## DE 16:0

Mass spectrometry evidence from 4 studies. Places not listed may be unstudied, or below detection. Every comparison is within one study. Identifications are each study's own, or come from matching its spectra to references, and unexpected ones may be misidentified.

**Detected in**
  blood plasma (Homo sapiens)	1 study
  HT-1080 cells (Homo sapiens)	1 study
  heart ventricle (Mus musculus)	1 study
  blood plasma (Mus musculus)	1 study

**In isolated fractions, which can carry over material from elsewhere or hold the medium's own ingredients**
  kidney cortex, mitochondria (Rattus norvegicus)	1 study